# Pseudomonas aeruginosa tagJ – Type VI secretion system accessory component TagJ [Q9I746]

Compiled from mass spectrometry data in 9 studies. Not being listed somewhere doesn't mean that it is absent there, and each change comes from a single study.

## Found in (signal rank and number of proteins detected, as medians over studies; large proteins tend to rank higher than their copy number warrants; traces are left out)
  cultured cells — rank 1300 of 3000 (9 studies, middle half 1000 to 1400)
  cultured cells (Pseudomonas aeruginosa with Pseudomonas phage phiKZ) — rank 1500 of 3300 (1 study)
  intracellular in epithelial cells (Pseudomonas aeruginosa with Homo sapiens) — rank 2600 of 4200 (1 study)

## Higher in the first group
  carbenicillin (4 h) vs untreated 4 h control — Pseudomonas aeruginosa clinical isolate LESB58 grown in cation-adjusted Mueller-Hinton broth — 5.7x (n=4)